**Cavia porcellus DPYSL2, Amidohydro-rel domain-containing protein [H0W639]**

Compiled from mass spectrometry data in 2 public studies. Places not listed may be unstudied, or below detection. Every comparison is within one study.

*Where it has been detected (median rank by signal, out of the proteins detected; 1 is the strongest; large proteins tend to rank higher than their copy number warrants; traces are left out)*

• retina [#62 of 6600 (1 study)]
• cochlea [#35 of 1300 (1 study)]
• choroid [#200 of 6700 (1 study)]
• sclera [#250 of 6100 (1 study)]